# PE 36:2;O

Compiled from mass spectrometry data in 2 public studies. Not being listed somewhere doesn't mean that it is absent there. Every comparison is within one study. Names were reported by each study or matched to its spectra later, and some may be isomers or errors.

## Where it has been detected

- BT-549 cells (Homo sapiens); 1 study
- ileum (Mus musculus); 1 study

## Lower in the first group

- 9.25 Gy irradiation (day 3) vs not irradiated, mutant genotype [ileum of mice]: 2.2-fold (n=5)